# At5g14170, SWI/SNF complex component SNF12 homolog, Arabidopsis thaliana [Q9FMT4]

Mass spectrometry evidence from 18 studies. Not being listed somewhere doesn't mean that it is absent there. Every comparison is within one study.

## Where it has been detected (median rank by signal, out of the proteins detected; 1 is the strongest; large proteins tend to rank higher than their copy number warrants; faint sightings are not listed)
• root: no. 3000 of 6600 (5 studies, 1800 to 3800)
• whole plant: no. 3000 of 6300 (3 studies, 1600 to 4200)
• seed: no. 3700 of 7800 (1 study)
• cell suspension culture: no. 3000 of 4800 (1 study)
• seedling: no. 3600 of 6000 (4 studies, 1800 to 4100)
• shoot: no. 3900 of 6100 (2 studies, 3700 to 4200)

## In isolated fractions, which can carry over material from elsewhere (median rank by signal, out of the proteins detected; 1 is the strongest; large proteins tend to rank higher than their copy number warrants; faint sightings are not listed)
• leaf nuclei, nuclear extract: no. 120 of 1600 (1 study)
• inflorescence, nuclei-enriched extract: no. 460 of 3200 (1 study)
• cultured cells, clathrin-coated vesicles: no. 920 of 3400 (1 study)

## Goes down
• seeds of Arabidopsis thaliana accession Cvi-0 | imbibed (48 h) vs after-ripened seeds, monosomal fraction | 4× (n=3)
• seeds of Arabidopsis thaliana accession Cvi-0 vs seeds of Arabidopsis thaliana accession Col-0 | Cvi-0 vs Col-0, imbibed seeds, monosomal fraction | 5.2× (n=3)
• Arabidopsis thaliana Col-0 plants | nitrogen starvation vs control with nitrogen | 1.9× (n=4)
• Arabidopsis thaliana plants | nitrogen starvation vs control with nitrogen, in atg5 knockout | 2.1× (n=4)
• Arabidopsis thaliana plants | nitrogen starvation vs control with nitrogen, in atg7 knockout | 2.2× (n=4)
• Arabidopsis thaliana plants | nitrogen starvation vs control with nitrogen, in atg8 nine-gene mutant | 2.8× (n=4)